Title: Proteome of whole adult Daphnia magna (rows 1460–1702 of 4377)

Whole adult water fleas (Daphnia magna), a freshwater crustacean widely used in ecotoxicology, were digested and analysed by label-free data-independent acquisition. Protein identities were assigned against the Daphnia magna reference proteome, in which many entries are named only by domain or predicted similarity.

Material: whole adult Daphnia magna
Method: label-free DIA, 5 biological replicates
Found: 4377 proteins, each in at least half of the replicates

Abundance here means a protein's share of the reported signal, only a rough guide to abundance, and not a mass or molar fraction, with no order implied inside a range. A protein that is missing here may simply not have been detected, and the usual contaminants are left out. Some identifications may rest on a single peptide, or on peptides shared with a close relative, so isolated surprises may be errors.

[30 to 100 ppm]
Ubiquitin fusion degradation protein 1 (APZ42_000771) [A0A164JE78]; Talin-1 (APZ42_003002) [A0A162C3S7]; V-type proton ATPase subunit a (APZ42_004276) [A0A164H5W8]; Annexin (APZ42_004652) [A0A162CUR8]; Alanyl-tRNA synthetase (APZ42_005107) [A0A164GMY2]; Cuticle protein (APZ42_005646) [A0A164GC58]; Uncharacterized protein (APZ42_006324) [A0A164FYW0]; Uncharacterized protein (APZ42_007433) [A0A164FAI4]; Uncharacterized protein (APZ42_010336) [A0A164DFR6]; Uncharacterized protein (APZ42_010775) [A0A164D7P4]; Putative Vitellogenin receptor (APZ42_010850) [A0A0P5RZZ5]; Uncharacterized protein (APZ42_010851) [A0A0P4ZKS6]; Uncharacterized protein (APZ42_010942) [A0A0P5SIK7]; Xaa-Pro aminopeptidase (APZ42_010991) [A0A0P4XTC0]; Chorion peroxidase (APZ42_011066) [A0A162T6R7]; Tricarboxylate transport protein (APZ42_011126) [A0A0P6FKT7].
Asp_Arg_Hydrox domain-containing protein (APZ42_011206) [A0A162CYQ9]; Zinc transporter ZIP13 (APZ42_011281) [A0A162SJ48]; Transmembrane 9 superfamily member (APZ42_011300) [A0A0P6BYV3]; Calcineurin subunit B type (APZ42_011460) [A0A0P5U8S7]; Cyanophycinase (APZ42_011477) [A0A0N8D7B9]; Granulins domain-containing protein (APZ42_011592) [A0A162STW7]; Uncharacterized protein (APZ42_011691) [A0A0P5SSF9]; Putative Gamma-soluble NSF attachment protein (APZ42_011928) [A0A162SD79]; Piwi protein 2 (APZ42_012030) [A0A0P5ZGI3]; Mitochondrial dicarboxylate carrier (APZ42_012037) [A0A0P5ZID2]; Procollagen-lysine,2-oxoglutarate 5-dioxygenase (APZ42_012232) [A0A162S991]; Carboxypeptidase d (APZ42_012417) [A0A0P4XG32]; Putative RNA-binding protein 38 (APZ42_012464) [A0A162RUG2]; Prolyl endopeptidase (APZ42_012476) [A0A162RVZ6]; WW domain-binding protein 2 (APZ42_012791) [A0A162REH5]; Isobutyryl-CoA dehydrogenase, mitochondrial (APZ42_012845) [A0A0N8D2H3].
Glutaminyl-peptide cyclotransferase protein (APZ42_012860) [A0A0P5BVI2]; Peptidylprolyl isomerase (APZ42_013170) [A0A0P5K1Y8]; UDP-glucuronosyltransferase (APZ42_013182) [A0A162R2T5]; IU_nuc_hydro domain-containing protein (APZ42_013214) [A0A162R495]; FAS1 domain-containing protein (APZ42_013262) [A0A162R597]; Alpha-tocopherol transfer protein (APZ42_013666) [A0A162QRB5]; Erlin-1 (APZ42_013800) [A0A162QF91]; Signal transducer and activator of transcription (APZ42_013869) [A0A0P5L3W8]; Nuclear receptor coactivator (APZ42_013897) [A0A162QEJ6]; Peptidase S1 domain-containing protein (APZ42_014000) [A0A162QCN7]; Myotrophin (APZ42_014016) [A0A162QA70]; Chorion peroxidase (APZ42_014113) [A0A162PZ87]; Microtubule-associated protein futsch (APZ42_014122) [A0A162Q0D6]; Sphingosine-1-phosphate lyase (APZ42_014163) [A0A0P5E8V0]; Long-chain-fatty-acid--CoA ligase (APZ42_014229) [A0A162Q5U9]; Glutathione S transferase E10 (APZ42_014244) [A0A0P4ZWH8].
cAMP-dependent protein kinase type I regulatory subunit (APZ42_014411) [A0A162PX54]; Nucleolysin TIAR (APZ42_014609) [A0A162PR58]; Protein NipSnapA (APZ42_014979) [A0A0P5DN50]; Uncharacterized protein (APZ42_015301) [A0A162PCM4]; Ribosome maturation protein SBDS (APZ42_015306) [A0A0P4XSY2]; tRNA (cytosine(34)-C(5))-methyltransferase (APZ42_015380) [A0A162PFA3]; C3 and PZP alpha-2-macroglobulin domain-containing protein 8 (APZ42_015544) [A0A162NUN4]; Serine-threonine kinase receptor-associated protein (APZ42_015597) [A0A0N8E7F5]; Thioredoxin domain-containing protein 17 (APZ42_015655) [A0A162NSZ0]; Protein ABHD16A (APZ42_015702) [A0A162NQT7]; Uncharacterized protein (APZ42_015756) [A0A165AJY7]; Lathosterol oxidase (APZ42_015859) [A0A0N7ZH66]; Endothelin-converting enzyme 2 protein (APZ42_015881) [A0A0P5J823]; Bleomycin hydrolase (APZ42_015884) [A0A0P5X8K8]; Dehydrogenase/reductase sdr family member (APZ42_015954) [A0A0P5SIB3]; Pre-mRNA-processing-splicing factor (APZ42_015980) [A0A0P5R8V3].
Dynein light chain (APZ42_016262) [A0A165AIL4]; Putative Patronin (APZ42_016444) [A0A165AFK8]; Cdk1/cdc2-like protein (APZ42_016586) [A0A165AI84]; Uncharacterized protein (APZ42_016591) [A0A165AIA7]; Beta-hexosaminidase (APZ42_016655) [A0A0P4XTZ1]; Uncharacterized protein (APZ42_016834) [A0A165A6R4]; Ectonucleotide pyrophosphatase/phosphodiesterase family member 5 (APZ42_016877) [A0A165A7Q2]; Bile salt sulfotransferase (APZ42_016950) [A0A165A9M1]; Arginine methyltransferase 3 (APZ42_017013) [A0A165AAR5]; Thymidine phosphorylase (APZ42_017021) [A0A165AAS6]; DUF4789 domain-containing protein (APZ42_017201) [A0A0P5M4M9]; Sulfotransferase 1C2 (APZ42_017211) [A0A164ZQS0]; Sidoreflexin (APZ42_017401) [A0A164ZVC2]; Trithorax group osa-like protein (APZ42_017608) [A0A0P5JAY2]; Lamina-associated polypeptide (APZ42_017611) [A0A0P5T845]; COP9 signalosome complex subunit 4 (APZ42_017804) [A0A0P5SRQ1].
U6 snRNA-associated Sm protein LSm6 (APZ42_017820) [A0A164ZJG0]; Steroid dehydrogenase (APZ42_017868) [A0A0P5QQD6]; Calcium load-activated calcium channel (APZ42_017883) [A0A0P5Z3N7]; Alpha-MPP (APZ42_017928) [A0A164ZFX1]; Beta-hexosaminidase (APZ42_017965) [A0A0N8EDP2]; RIC3 domain-containing protein (APZ42_018004) [A0A164ZHI5]; Beta-lactamase 2-like protein (APZ42_018143) [A0A164ZBB1]; Uncharacterized protein (APZ42_018183) [A0A0P5RSC8]; Cyclin-dependent kinase (APZ42_018191) [A0A0P5FZL4]; Ensconsin (APZ42_018282) [A0A162CHU0]; 4'-phosphopantetheinyl transferase (APZ42_018426) [A0A164Z6T0]; Translational activator GCN1 (APZ42_018462) [A0A164Z374]; Homeodomain-only protein (APZ42_019016) [A0A164YLG2]; Serine protease 42 (APZ42_019057) [A0A164YM76]; Putative Pre-mRNA cleavage complex 2 protein Pcf11 (APZ42_019060) [A0A164YN58]; Chitotriosidase-1 (APZ42_019190) [A0A164YDK2].
RNA helicase (APZ42_019444) [A0A0P5ZV35]; Alpha-mannosidase (APZ42_019488) [A0A162CEV5]; Polypeptide N-acetylgalactosaminyltransferase (APZ42_019492) [A0A164Y7Y6]; Lysosomal alpha-glucosidase (APZ42_019572) [A0A0N8DD94]; Uncharacterized protein (APZ42_019576) [A0A164YAD8]; Chitinase 3 (APZ42_019604) [A0A164YAJ9]; Uncharacterized protein (APZ42_019692) [A0A164YCR5]; Uncharacterized protein (APZ42_019846) [A0A0P6CSB9]; Protein translation factor SUI1 (APZ42_019848) [A0A162CMD6]; Integrin-linked protein kinase (APZ42_020221) [A0A164Y3A6]; Chitin-binding type-2 domain-containing protein (APZ42_020452) [A0A164XIC7]; 5'-deoxynucleotidase HDDC2 (APZ42_020652) [A0A0N8ASS4]; Alpha-mannosidase (APZ42_020700) [A0A164XC84]; Alpha-mannosidase (APZ42_020702) [A0A164XCC5]; Uncharacterized protein (APZ42_020723) [A0A0P5MKK7]; Uncharacterized protein (APZ42_020839) [A0A164XFX5].
Uncharacterized protein (APZ42_021001) [A0A164WVN2]; Cystatin-B (APZ42_021360) [A0A164WR47]; NECAP-like protein (APZ42_021392) [A0A164WP81]; Lysosomal alpha-glucosidase (APZ42_021394) [A0A164WND4]; 2-amino-3-carboxymuconate-6-semialdehyde decarboxylase (APZ42_021401) [A0A0P4XDP1]; Protein Ester hydrolase (APZ42_021403) [A0A164WN88]; RNA helicase (APZ42_021442) [A0A164WQ44]; Putative FUN14 domain-containing protein 1 (APZ42_021580) [A0A164WJP9]; Membrane glycoprotein lig-1 (APZ42_021753) [A0A164WH33]; Complex I-15 kDa (APZ42_021998) [A0A164VY50]; Elongation factor 1-gamma-like protein (APZ42_022114) [A0A0P5JX89]; PrdX deacylase domain-containing protein 1 (APZ42_022565) [A0A0N8CTZ4]; Cuticle protein (APZ42_022636) [A0A164VNS4]; Dynamin GTPase (APZ42_022686) [A0A164VQ54]; Protein arginine N-methyltransferase (APZ42_022850) [A0A164VWN0]; RuvB-like helicase (APZ42_022907) [A0A162C8G0].
Synaptosomal-associated protein (APZ42_023029) [A0A164VA03]; Delta(24)-sterol reductase (APZ42_023089) [A0A0P5Z7T1]; Putative Cuticular protein (APZ42_023136) [A0A164V7P9]; 1,4-alpha-glucan branching enzyme (APZ42_023321) [A0A0P5DSC3]; Transmembrane 9 superfamily member (APZ42_023579) [A0A0P5S5T0]; Signal recognition particle subunit SRP72 (APZ42_023620) [A0A164UUK4]; NADH dehydrogenase 1 alpha subcomplex subunit (APZ42_023673) [A0A0P5G5L8]; Inactive pantothenic acid kinase 4 (APZ42_023745) [A0A0P5C5R2]; N-acetylglucosamine-6-phosphate deacetylase (APZ42_024014) [A0A0P4WHL1]; Low-density lipoprotein receptor-related protein 2 (APZ42_024105) [A0A164UH83]; Ras-related protein Rab-5C (APZ42_024197) [A0A164UJQ4]; Beta-arrestin-1 (APZ42_024667) [A0A0N8CB51]; Fragile X mental retardation Syndrome-related protein (APZ42_024747) [A0A164TTC6]; Adenosine deaminase (APZ42_024918) [A0A164TNU8]; HBS1-like protein (APZ42_025305) [A0A164T849]; Solute carrier family 2, facilitated glucose transporter member 9 (APZ42_025539) [A0A164SYQ9].
AAA family protein Bor (APZ42_025598) [A0A164SWQ5]; Dna-damage inducible protein ddi1 (APZ42_025675) [A0A0P4ZYN6]; Reverse transcriptase domain-containing protein (APZ42_025993) [A0A164SKC2]; Peptidyl-prolyl cis-trans isomerase (APZ42_026440) [A0A164S936]; Fibrillin-1-like protein (APZ42_026713) [A0A0P5AAK5]; Activator of 90 kDa heat shock protein ATPase (APZ42_026771) [A0A0P5ECR6]; DUF2452 domain-containing protein (APZ42_026866) [A0A164S055]; Methyltransferase 7B-like protein (APZ42_026925) [A0A0P6F332]; Uncharacterized protein (APZ42_026974) [A0A0P5BJF5]; Uncharacterized protein (APZ42_027013) [A0A164RSH1]; L-threonine 3-dehydrogenase (APZ42_027033) [A0A0N8AMW6]; Putative Heterogeneous nuclear ribonucleoprotein U protein 1 (APZ42_027116) [A0A162D8T3]; Charged multivesicular body protein 1a (APZ42_027141) [A0A0P5JXS1]; Tudor domain-containing protein 7 (APZ42_027186) [A0A164RCH3]; 1,4-alpha-glucan branching enzyme (APZ42_027331) [A0A0P5EBW9]; Uncharacterized protein (APZ42_027529) [A0A164R9G5].
Protein numb (APZ42_027608) [A0A0P5ZRL2]; Golgi reassembly-stacking protein (APZ42_027629) [A0A0P6FVR6]; Putative Cuticular protein 72Eb (APZ42_027667) [A0A162D8K9]; Lethal giant larvae protein (APZ42_028035) [A0A164QVK4]; Dipeptidyl peptidase 2 (APZ42_028193) [A0A164QKJ2]; Kinesin light chain (APZ42_028320) [A0A164QPM4]; Alpha-endosulfine (APZ42_028325) [A0A164QPZ0]; Flotillin-2 (APZ42_028575) [A0A164Q7Q5]; glutamate carboxypeptidase II (APZ42_028629) [A0A164Q8H1]; Jitterbug (APZ42_028737) [A0A164QD41]; Beta,beta-carotene 15,15'-dioxygenase (APZ42_028984) [A0A164PZL0]; Lethal (2) (APZ42_029204) [A0A0P4YRK4]; Stomatin protein 2 (APZ42_029246) [A0A0N8C9A7]; Derlin (APZ42_029247) [A0A0P5U053]; Cofilin/actin-depolymerizing factor (APZ42_029450) [A0A164PL39]; C1q domain-containing protein (APZ42_029463) [A0A164PLT1].
Clip-domain serine protease (APZ42_029492) [A0A164PMV3]; Deoxyhypusine hydroxylase (APZ42_029509) [A0A164PMU1]; Small ubiquitin-related modifier (APZ42_029561) [A0A0P6GQ96]; NAD(P)(+)--arginine ADP-ribosyltransferase (APZ42_029780) [A0A164PAW2]; Epidermal growth factor receptor kinase substrate 8 2-like protein (APZ42_030077) [A0A0N8AG32]; 7-dehydrocholesterol reductase (APZ42_030296) [A0A0P5X9X2]; Low-density lipoprotein receptor relative with 11 ligand-binding repeats (APZ42_030649) [A0A164NQH8]; C-type lectin domain-containing protein (APZ42_030656) [A0A164NQD8]; Notch 2 (APZ42_030673) [A0A164NHT0]; Calcium/calmodulin-dependent protein kinase (APZ42_030705) [A0A164NIK1]; Peptidase S1 domain-containing protein (APZ42_030813) [A0A164NBV4]; Lactase-phlorizin hydrolase (APZ42_030932) [A0A164NG88]; Ras-related protein Rab-18 (APZ42_031203) [A0A0P5TEN8]; FGGY carbohydrate kinase domain-containing protein (APZ42_031208) [A0A0P4Z3N1]; Ras suppressor protein (APZ42_031265) [A0A0P5W5S3]; Protein NDRG2 (APZ42_031390) [A0A162DBK3].
Aminopeptidase N (APZ42_031462) [A0A164MUC7]; Calcium-binding protein (APZ42_031693) [A0A0P5KE93]; RuvB-like helicase (APZ42_031872) [A0A164MDA0]; Periaxin (APZ42_031978) [A0A164MGJ6]; Endothelin-converting enzyme (APZ42_031979) [A0A0N8B0W0]; Alanine--glyoxylate aminotransferase 2, mitochondrial (APZ42_032137) [A0A0N8C8M0]; Mitochondrial pyruvate carrier (APZ42_032154) [A0A0P6A6B2]; Ryanodine receptor (APZ42_032292) [A0A164M377]; Glucosamine 6-phosphate N-acetyltransferase (APZ42_032298) [A0A164M3D2]; Acyl-coenzyme A thioesterase 9, mitochondrial (APZ42_032304) [A0A0P5DYP5]; Peptidylprolyl isomerase (APZ42_032309) [A0A164M3C1]; Leucine-rich repeat-containing protein 59 (APZ42_032512) [A0A164LLR7]; Uncharacterized protein (APZ42_032774) [A0A0P5I094]; DNA damage-binding protein 1 (APZ42_032823) [A0A164LX96]; Sm protein F (APZ42_032863) [A0A0P5DVS9]; Alpha-soluble NSF attachment protein (APZ42_033020) [A0A0P5Y9W5].
Carboxylic ester hydrolase (APZ42_033050) [A0A0P5XR58]; Microtubule-associated protein RP/EB family member 1 (APZ42_033476) [A0A0P5UP57]; Proteasome subunit beta (APZ42_033484) [A0A0N8DTF6]; Phenylalanine--tRNA ligase (APZ42_033597) [A0A164KX48]; Diphosphoinositol polyphosphate phosphohydrolase 1 (APZ42_033675) [A0A164KSM3]; ATP-dependent Clp protease proteolytic subunit (APZ42_033699) [A0A164KTE6]; Uncharacterized protein (APZ42_033708) [A0A164KT39]; Putative Paxillin (APZ42_033772) [A0A164KVJ4]; Ugt36Ba (APZ42_033795) [A0A164KQY5]; Uncharacterized protein (APZ42_033840) [A0A164KNC1]; Calcium-transporting ATPase (APZ42_034048) [A0A164KFC1]; Mitochondrial import receptor subunit TOM20 (APZ42_034168) [A0A0P5E8L1]; U5 small nuclear ribonucleoprotein 40 kDa protein (APZ42_034342) [A0A0P5K0P1]; Epididymal secretory protein E1 (APZ42_034392) [A0A0P5ZBY3]; Adenylosuccinate synthetase (APZ42_034435) [A0A0P5GEF2]; PDZ domain-containing protein GIPC1 (APZ42_034450) [A0A0P5YJ64].
NADPH--cytochrome P450 reductase (EOG090X027R) [A0A4Y7MD94]; Protein-serine/threonine phosphatase (EOG090X03S1) [A0A4Y7MGA2]; Signal recognition particle 54 kDa protein (EOG090X03VW) [A0A0P5YU35]; Eukaryotic translation initiation factor 3 subunit E (EOG090X0491) [A0A0P5P0H3]; Eukaryotic translation initiation factor 5 (EOG090X05QT) [A0A0P5S6S0]; DnaJ protein subfamily C member 10 (EOG090X0856) [A0A4Y7MLK6]; Coiled-coil domain-containing protein 47 (EOG090X08PA) [A0A4Y7MDY8]; F-actin-capping protein subunit beta (EOG090X098Y) [A0A0P5Z454]; Coatomer subunit epsilon (EOG090X0A8E) [A0A4Y7MSS2]; Ubiquitinyl hydrolase 1 (EOG090X0AE1) [A0A0P6DYA1]; EOG090X0AQH (EOG090X0AQH) [A0A164NPY6]; EOG090X0CQA (EOG090X0CQA) [A0A4Y7MI74]; Translocation protein SEC62 (EOG090X0D00) [A0A4Y7MPI8]; N-terminal methionine N(alpha)-acetyltransferase NatE (EOG090X0ED2) [A0A165AAG8]; EOG090X0F6V (EOG090X0F6V) [A0A164PH56]; EOG090X0FDS (EOG090X0FDS) [A0A4Y7MKZ6].
Elongin-B (EOG090X0JP1) [A0A162RIY9]; H/ACA snoRNP protein NHP2 (EOG090X0JRW) [A0A4Y7ML12]; L-lactate dehydrogenase (Ldh) [C0L8R8].